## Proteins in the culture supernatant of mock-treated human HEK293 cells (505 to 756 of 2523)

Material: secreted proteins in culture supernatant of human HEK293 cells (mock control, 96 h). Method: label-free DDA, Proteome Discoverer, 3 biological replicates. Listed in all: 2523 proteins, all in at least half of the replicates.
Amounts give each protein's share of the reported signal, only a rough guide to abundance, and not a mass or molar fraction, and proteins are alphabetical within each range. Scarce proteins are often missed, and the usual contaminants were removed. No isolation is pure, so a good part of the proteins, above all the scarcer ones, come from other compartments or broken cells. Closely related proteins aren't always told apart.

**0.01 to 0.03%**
* ATP-binding cassette sub-family E member 1 (ABCE1) | known location: cytoplasm and mitochondrion
* Alpha-centractin (ACTR1A) | known location: cytoplasm and cytoskeleton
* Actin-related protein 2 (ACTR2) | known location: cytoplasm and cytoskeleton
* Disintegrin and metalloproteinase domain-containing protein 10 (ADAM10) | known location: cell membrane and Golgi
* Adhesion G protein-coupled receptor L2 (ADGRL2) | known location: postsynaptic cell membrane
* Alcohol dehydrogenase class-3 (ADH5) | known location: cytoplasm
* Afadin (AFDN) | known location: cell junction and adherens junction
* S-adenosylhomocysteine hydrolase-like protein 1 (AHCYL1/AHCY) | known location: endoplasmic reticulum and cytoplasm
* Aminoacyl tRNA synthase complex-interacting multifunctional protein 1 (AIMP1) | known location: nucleus and cytoplasm
* A-kinase anchor protein 12 (AKAP12) | known location: cytoplasm and cell cortex
* Aldo-keto reductase family 1 member A1 (AKR1A1/AKR1B1) | known location: cytoplasm and cytosol
* Alpha-aminoadipic semialdehyde dehydrogenase (ALDH7A1) | known location: cytoplasm and cytosol
* 4-trimethylaminobutyraldehyde dehydrogenase (ALDH9A1) | known location: cytoplasm and cytosol
* Annexin A6 (ANXA6) | known location: cytoplasm and melanosome
* AP-1 complex subunit mu-1 (AP1M1) | known location: Golgi and cytoplasmic vesicle
* AP-2 complex subunit beta (AP2B1) | known location: cell membrane and membrane
* Acylamino-acid-releasing enzyme (APEH) | known location: cytoplasm
* Adenine phosphoribosyltransferase (APRT) | known location: cytoplasm
* ADP-ribosylation factor GTPase-activating protein 1 (ARFGAP1) | known location: cytoplasm and Golgi
* V-type proton ATPase subunit S1 (ATP6AP1) | known location: endoplasmic reticulum and cytoplasmic vesicle
* Ataxin-10 (ATXN10) | known location: cytoplasm and perinuclear region
* Ataxin-2-like protein (ATXN2L) | known location: membrane and cytoplasm
* Bleomycin hydrolase (BLMH) | known location: cytoplasm and cytoplasmic granule
* Bone morphogenetic protein 1 (BMP1) | known location: Golgi and secreted
* BolA-like protein 2 (BOLA2) | known location: cytoplasm and nucleus
* Biotinidase (BTD) | known location: secreted and extracellular space
* Mitotic checkpoint protein BUB3 (BUB3) | known location: nucleus and chromosome
* eIF5-mimic protein 2 (BZW1)
* Multifunctional protein CAD (CAD) | known location: cytoplasm and nucleus
* Calumenin (CALU) | known location: endoplasmic reticulum and Golgi
* Caprin-1 (CAPRIN1) | known location: cytoplasm and cytoplasmic ribonucleoprotein granule
* Cysteine--tRNA ligase, cytoplasmic (CARS1) | known location: cytoplasm
* Calpastatin (CAST)
* Chromobox protein homolog 1 (CBX1) | known location: nucleus
* Chromobox protein homolog 3 (CBX3) | known location: nucleus
* Protein CDV3 homolog (CDV3) | known location: cytoplasm
* Cofilin-2 (CFL2) | known location: nucleus and cytoplasm
* Chromogranin-A (CHGA) | known location: secreted and cytoplasmic vesicle
* Secretogranin-1 (CHGB) | known location: secreted
* Cysteine and histidine-rich domain-containing protein 1 (CHORDC1)
* Clathrin light chain B (CLTB) | known location: cytoplasmic vesicle membrane and membrane
* CCHC-type zinc finger nucleic acid binding protein (CNBP) | known location: nucleus and cytoplasm
* Calponin-3 (CNN3)
* Collagen alpha-2(VI) chain (COL6A2) | known location: secreted and extracellular space
* Coatomer subunit beta' (COPB2) | known location: cytoplasm and cytosol
* COP9 signalosome complex subunit 3 (COPS3) | known location: cytoplasm and nucleus
* COP9 signalosome complex subunit 4 (COPS4) | known location: cytoplasm and nucleus
* Coronin-1C (CORO1C) | known location: cell membrane and cell projection
* Coactosin-like protein (COTL1) | known location: cytoplasm and cytoskeleton
* Cystatin-B (CSTB) | known location: cytoplasm and nucleus
* Cleavage stimulation factor subunit 2 (CSTF2) | known location: nucleus
* Cullin-1 (CUL1)
* Protein CutA (CUTA)
* Aspartate--tRNA ligase, cytoplasmic (DARS1) | known location: cytoplasm and cytosol
* Acyl-CoA-binding protein (DBI) | known location: endoplasmic reticulum and Golgi
* Drebrin (DBN1) | known location: cytoplasm and cell projection
* Drebrin-like protein (DBNL) | known location: cytoplasm and cytoskeleton
* Dynactin subunit 2 (DCTN2) | known location: cytoplasm and cytoskeleton
* dCTP pyrophosphatase 1 (DCTPP1) | known location: mitochondrion and nucleus
* Spliceosome RNA helicase DDX39B (DDX39B) | known location: nucleus and cytoplasm
* Density-regulated protein (DENR) | known location: cytoplasm
* DNA fragmentation factor subunit alpha (DFFA) | known location: cytoplasm
* Protein diaphanous homolog 1 (DIAPH1) | known location: cell membrane and cell projection
* DnaJ homolog subfamily C member 7 (DNAJC7) | known location: cytoplasm and nucleus
* Dipeptidyl peptidase 3 (DPP3) | known location: cytoplasm and cytosol
* Dihydropyrimidinase-related protein 3 (DPYSL3) | known location: cytoplasm and cell projection
* Destrin (DSTN)
* Cytoplasmic dynein 1 intermediate chain 2 (DYNC1I2) | known location: cytoplasm and cytoskeleton
* Cytoplasmic dynein 1 light intermediate chain 1 (DYNC1LI1) | known location: cytoplasm and chromosome
* Endothelial differentiation-related factor 1 (EDF1) | known location: cytoplasm and nucleus
* Early endosome antigen 1 (EEA1) | known location: cytoplasm and early endosome membrane
* EF-hand domain-containing protein D2 (EFHD2) | known location: membrane raft
* 116 kDa U5 small nuclear ribonucleoprotein component (EFTUD2) | known location: nucleus
* Eukaryotic translation initiation factor 1A, X-chromosomal (EIF1AX) | known location: cytoplasm
* Translation initiation factor eIF2B subunit alpha (EIF2B1) | known location: cytoplasm and cytosol
* Eukaryotic translation initiation factor 2 subunit 2 (EIF2S2) | known location: cytoplasm and cytosol
* Eukaryotic translation initiation factor 3 subunit C (EIF3C) | known location: cytoplasm
* ELAV-like protein 1 (ELAVL1) | known location: cytoplasm and nucleus
* Protein enabled homolog (ENAH) | known location: cytoplasm and cytoskeleton
* Alpha-endosulfine (ENSA) | known location: cytoplasm
* Ephrin type-A receptor 7 (EPHA7) | known location: cell membrane
* RNA-binding protein EWS (EWSR1) | known location: nucleus and cytoplasm
* Fibulin-5 (FBLN5) | known location: secreted and extracellular space
* Farnesyl pyrophosphate synthase (FDPS) | known location: cytoplasm
* Flap endonuclease 1 (FEN1) | known location: nucleus and nucleolus
* Peptidyl-prolyl cis-trans isomerase FKBP5 (FKBP5) | known location: cytoplasm and nucleus
* Filamin-C (FLNC) | known location: cytoplasm and membrane
* Ras GTPase-activating protein-binding protein 2 (G3BP2) | known location: cytoplasm and stress granule
* Alpha-galactosidase A (GLA) | known location: lysosome
* Glutamate dehydrogenase 1, mitochondrial (GLUD1) | known location: mitochondrion and endoplasmic reticulum
* Glutamine synthetase (GLUL) | known location: cytoplasm and cytosol
* Glia maturation factor beta (GMFB)
* GMP synthase [glutamine-hydrolyzing] (GMPS) | known location: cytoplasm and cytosol
* Guanine nucleotide-binding protein subunit alpha-13 (GNA13) | known location: cell membrane and melanosome
* Glucosamine-6-phosphate deaminase 1 (GNPDA1) | known location: cytoplasm
* Aspartate aminotransferase, mitochondrial (GOT2) | known location: mitochondrion and cell membrane
* COP9 signalosome complex subunit 1 (GPS1) | known location: cytoplasm and nucleus
* Growth factor receptor-bound protein 2 (GRB2) | known location: nucleus and cytoplasm
* Glutathione reductase, mitochondrial (GSR) | known location: mitochondrion and cytoplasm
* Histone H2A.V (H2AZ2) | known location: nucleus and chromosome
* Histone H2B type 2-F (H2BC18) | known location: nucleus and chromosome
* Heme-binding protein 2 (HEBP2) | known location: cytoplasm and mitochondrion
* High mobility group nucleosome-binding domain-containing protein 5 (HMGN5) | known location: nucleus
* Heterogeneous nuclear ribonucleoprotein D-like (HNRNPDL) | known location: nucleus and cytoplasm
* Heterogeneous nuclear ribonucleoprotein F (HNRNPF) | known location: nucleus and nucleoplasm
* Stress-70 protein, mitochondrial (HSPA9) | known location: mitochondrion and nucleus
* Hypoxia up-regulated protein 1 (HYOU1) | known location: endoplasmic reticulum
* Isoleucine--tRNA ligase, cytoplasmic (IARS1) | known location: cytoplasm and cytosol
* Isopentenyl-diphosphate Delta-isomerase 1 (IDI1) | known location: peroxisome
* Cation-independent mannose-6-phosphate receptor (IGF2R) | known location: Golgi and endosome membrane
* Insulin-like growth factor-binding protein 4 (IGFBP4) | known location: secreted
* Importin-7 (IPO7) | known location: cytoplasm and nucleus
* Insulin receptor substrate 4 (IRS4) | known location: cell membrane
* Jupiter microtubule associated homolog 1 (JPT1) | known location: nucleus and cytoplasm
* Jupiter microtubule associated homolog 2 (JPT2) | known location: cytoplasm and nucleus
* KH domain-containing, RNA-binding, signal transduction-associated protein 1 (KHDRBS1) | known location: nucleus and cytoplasm
* Leucine--tRNA ligase, cytoplasmic (LARS1) | known location: cytoplasm
* Low-density lipoprotein receptor-related protein 8 (LRP8/NID2) | known location: cell membrane and secreted
* Leucine-rich repeat-containing protein 47 (LRRC47)
* U6 snRNA-associated Sm-like protein LSm8 (LSM8) | known location: nucleus
* Lumican (LUM) | known location: secreted and extracellular space
* Microtubule-actin cross-linking factor 1, isoforms 1/2/3/4/5 (MACF1) | known location: cytoplasm and cytoskeleton
* Alpha-mannosidase 2 (MAN2A1) | known location: Golgi
* Glycoprotein endo-alpha-1,2-mannosidase-like protein (MANEAL) | known location: Golgi
* Mitogen-activated protein kinase 1 (MAPK1) | known location: cytoplasm and cytoskeleton
* Matrin-3 (MATR3) | known location: nucleus
* DNA replication licensing factor MCM2 (MCM2) | known location: nucleus and chromosome
* DNA replication licensing factor MCM4 (MCM4) | known location: nucleus and chromosome
* NADP-dependent malic enzyme (ME1) | known location: cytoplasm
* Microfibrillar-associated protein 2 (MFAP2) | known location: secreted and extracellular space
* Myosin-13 (MYH13) | known location: cytoplasm and myofibril
* Myosin regulatory light chain 12B (MYL12B)
* N-alpha-acetyltransferase 50 (NAA50) | known location: cytoplasm and nucleus
* Nicotinamide phosphoribosyltransferase (NAMPT) | known location: nucleus and cytoplasm
* Nucleosome assembly protein 1-like 1 (NAP1L1/NAP1L4) | known location: nucleus and melanosome
* Ubiquitin-like protein NEDD8 (NEDD8) | known location: nucleus
* Glycylpeptide N-tetradecanoyltransferase 1 (NMT1) | known location: cytoplasm and cytosol
* 5'-nucleotidase domain-containing protein 1 (NT5DC1)
* Nuclear mitotic apparatus protein 1 (NUMA1) | known location: nucleus and nucleoplasm
* Nuclear transport factor 2 (NUTF2) | known location: cytoplasm and cytosol
* Ubiquitin thioesterase OTUB1 (OTUB1) | known location: cytoplasm
* Platelet-activating factor acetylhydrolase IB subunit beta (PAFAH1B1) | known location: cytoplasm and cytoskeleton
* Poly(rC)-binding protein 2 (PCBP2) | known location: nucleus and cytoplasm
* Procollagen C-endopeptidase enhancer 1 (PCOLCE) | known location: secreted
* Procollagen C-endopeptidase enhancer 2 (PCOLCE2) | known location: secreted
* 28 kDa heat- and acid-stable phosphoprotein (PDAP1)
* Platelet-derived growth factor C (PDGFC) | known location: cytoplasm and cytosol
* PDZ and LIM domain protein 1 (PDLIM1) | known location: cytoplasm and cytoskeleton
* Prefoldin subunit 1 (PFDN1)
* Prefoldin subunit 6 (PFDN6)
* Profilin-2 (PFN2) | known location: cytoplasm and cytoskeleton
* Glycerol-3-phosphate phosphatase (PGP)
* Peptidyl-prolyl cis-trans isomerase NIMA-interacting 4 (PIN4) | known location: nucleus and nucleolus
* Xaa-Arg dipeptidase (PM20D2)
* Amidophosphoribosyltransferase (PPAT)
* Peptidyl-prolyl cis-trans isomerase H (PPIH) | known location: nucleus and cytoplasm
* Peptidyl-prolyl cis-trans isomerase-like 1 (PPIL1) | known location: nucleus
* Serine/threonine-protein phosphatase 2A 55 kDa regulatory subunit B alpha isoform (PPP2R2A)
* Serine/threonine-protein phosphatase 4 catalytic subunit (PPP4C/KMT2C) | known location: cytoplasm and nucleus
* Prolyl endopeptidase (PREP) | known location: cytoplasm
* Glucosidase 2 subunit beta (PRKCSH) | known location: endoplasmic reticulum
* DNA-dependent protein kinase catalytic subunit (PRKDC) | known location: nucleus and nucleolus
* Protein PRRC2A (PRRC2A) | known location: cytoplasm and nucleus
* Protein PRRC2C (PRRC2C) | known location: cytoplasm and stress granule
* 26S proteasome regulatory subunit 7 (PSMC2) | known location: cytoplasm
* 26S proteasome regulatory subunit 6B (PSMC4) | known location: cytoplasm and nucleus
* 26S proteasome non-ATPase regulatory subunit 11 (PSMD11) | known location: nucleus and cytoplasm
* 26S proteasome non-ATPase regulatory subunit 4 (PSMD4)
* 26S proteasome non-ATPase regulatory subunit 6 (PSMD6)
* Proteasome activator complex subunit 3 (PSME3) | known location: nucleus and cytoplasm
* Prostaglandin E synthase 3 (PTGES3) | known location: cytoplasm
* Inactive tyrosine-protein kinase 7 (PTK7) | known location: membrane and cell junction
* Receptor-type tyrosine-protein phosphatase kappa (PTPRK) | known location: cell junction and adherens junction
* Receptor-type tyrosine-protein phosphatase S (PTPRS) | known location: cell membrane and cell projection
* Poly(U)-binding-splicing factor PUF60 (PUF60) | known location: nucleus
* Glycogen phosphorylase, brain form (PYGB/PYGL)
* Glutamine--tRNA ligase (QARS1) | known location: cytoplasm and cytosol
* Ras-related protein Rab-10 (RAB10/RAB1A/RAB8A/…) | known location: cytoplasmic vesicle membrane and Golgi
* Ras-related protein Rab-11B (RAB11B) | known location: recycling endosome membrane and cytoplasmic vesicle
* Ras-related protein Rab-7a (RAB7A) | known location: cytoplasmic vesicle and phagosome membrane
* Ras-related protein Rap-1b (RAP1B) | known location: cell membrane and cytoplasm
* Histone-binding protein RBBP4 (RBBP4) | known location: nucleus and chromosome
* RNA-binding protein 8A (RBM8A) | known location: nucleus and cytoplasm
* Protein RCC2 (RCC2) | known location: nucleus and nucleolus
* Replication protein A 70 kDa DNA-binding subunit (RPA1) | known location: nucleus and pml body
* Replication protein A 32 kDa subunit (RPA2) | known location: nucleus and pml body
* Large ribosomal subunit protein uL16 (RPL10) | known location: cytoplasm
* Large ribosomal subunit protein eL13 (RPL13) | known location: cytoplasm
* Large ribosomal subunit protein eL20 (RPL18A) | known location: cytoplasm
* Large ribosomal subunit protein eL19 (RPL19) | known location: cytoplasm
* Large ribosomal subunit protein eL22 (RPL22) | known location: cytoplasm
* Large ribosomal subunit protein eL24 (RPL24) | known location: cytoplasm
* Large ribosomal subunit protein eL29 (RPL29) | known location: cytoplasm
* Large ribosomal subunit protein uL3 (RPL3) | known location: nucleus and nucleolus
* Large ribosomal subunit protein eL31 (RPL31) | known location: cytoplasm
* Large ribosomal subunit protein eL33 (RPL35A) | known location: cytoplasm
* Large ribosomal subunit protein uL18 (RPL5) | known location: cytoplasm and nucleus
* Large ribosomal subunit protein eL8 (RPL7A) | known location: cytoplasm
* Large ribosomal subunit protein uL2 (RPL8) | known location: cytoplasm
* Small ribosomal subunit protein eS10 (RPS10) | known location: cytoplasm and nucleus
* Small ribosomal subunit protein uS15 (RPS13) | known location: cytoplasm and nucleus
* Small ribosomal subunit protein uS9 (RPS16) | known location: cytoplasm and nucleus
* Small ribosomal subunit protein eS19 (RPS19) | known location: cytoplasm and nucleus
* Small ribosomal subunit protein eS25 (RPS25) | known location: cytoplasm
* Ribosomal protein eS27-like (RPS27L/RPS27)
* Small ribosomal subunit protein eS6 (RPS6) | known location: cytoplasm and nucleus
* Small ribosomal subunit protein eS7 (RPS7) | known location: cytoplasm and cytoskeleton
* RNA-splicing ligase RtcB homolog (RTCB) | known location: nucleus and cytoplasm
* Scaffold attachment factor B1 (SAFB/SAFB2) | known location: nucleus
* SAP domain-containing ribonucleoprotein (SARNP) | known location: nucleus
* Ribosome maturation protein SBDS (SBDS) | known location: cytoplasm and nucleus
* Secretogranin-3 (SCG3) | known location: cytoplasmic vesicle and secretory vesicle
* Protein transport protein Sec31A (SEC31A) | known location: cytoplasm and cytoplasmic vesicle
* Septin-7 (SEPTIN7) | known location: cytoplasm and chromosome
* Plasma protease C1 inhibitor (SERPING1) | known location: secreted
* Splicing factor 1 (SF1) | known location: nucleus
* Small glutamine-rich tetratricopeptide repeat-containing protein alpha (SGTA) | known location: cytoplasm and nucleus
* Monocarboxylate transporter 1 (SLC16A1) | known location: cell membrane and basolateral cell membrane
* Neutral amino acid transporter B(0) (SLC1A5) | known location: cell membrane and melanosome
* Sodium- and chloride-dependent creatine transporter 1 (SLC6A8) | known location: cell membrane and apical cell membrane
* Staphylococcal nuclease domain-containing protein 1 (SND1) | known location: cytoplasm and nucleus
* Small nuclear ribonucleoprotein-associated proteins B and B' (SNRPB) | known location: cytoplasm and cytosol
* Sorting nexin-12 (SNX12) | known location: membrane
* Sorting nexin-6 (SNX6) | known location: early endosome and early endosome membrane
* Sorcin (SRI) | known location: cytoplasm and sarcoplasmic reticulum membrane
* Serine/arginine repetitive matrix protein 2 (SRRM2) | known location: nucleus
* Single-stranded DNA-binding protein, mitochondrial (SSBP1) | known location: mitochondrion
* Activated RNA polymerase II transcriptional coactivator p15 (SUB1) | known location: nucleus
* Protein SGT1 homolog (SUGT1) | known location: cytoplasm and nucleus
* Extracellular sulfatase Sulf-2 (SULF2) | known location: endoplasmic reticulum and Golgi
* Small ubiquitin-related modifier 1 (SUMO1) | known location: nucleus and cytoplasm
* Sushi domain-containing protein 5 (SUSD5) | known location: membrane
* Heterogeneous nuclear ribonucleoprotein Q (SYNCRIP) | known location: cytoplasm and microsome
* Tumor protein D54 (TPD52L2)
* Tripeptidyl-peptidase 2 (TPP2) | known location: cytoplasm and nucleus
* Translationally-controlled tumor protein (TPT1) | known location: cytoplasm
* Translin (TSN) | known location: cytoplasm and nucleus
* Tubulin beta-4A chain (TUBB4A/TUBB4B) | known location: cytoplasm and cytoskeleton
* Thioredoxin domain-containing protein 5 (TXNDC5) | known location: endoplasmic reticulum
* Ubiquitin-conjugating enzyme E2 K (UBE2K) | known location: cytoplasm
* Ubiquitin-fold modifier 1 (UFM1) | known location: nucleus and cytoplasm
* UTP--glucose-1-phosphate uridylyltransferase (UGP2) | known location: cytoplasm
* UL16-binding protein 2 (ULBP2) | known location: cell membrane and endoplasmic reticulum
* General vesicular transport factor p115 (USO1) | known location: cytoplasm and cytosol
* Ubiquitin carboxyl-terminal hydrolase 5 (USP5) | known location: cytoplasm and stress granule
* Valine--tRNA ligase (VARS1)
* Synaptic vesicle membrane protein VAT-1 homolog (VAT1) | known location: cytoplasm and mitochondrion
* Vacuolar protein sorting-associated protein 35 (VPS35) | known location: cytoplasm and membrane
* Vacuolar protein sorting-associated protein VTA1 homolog (VTA1) | known location: cytoplasm and endosome membrane
* Tryptophan--tRNA ligase, cytoplasmic (WARS1) | known location: cytoplasm
* Methylosome protein WDR77 (WDR77) | known location: nucleus and cytoplasm
* Zyxin (ZYX) | known location: cytoplasm and cytoskeleton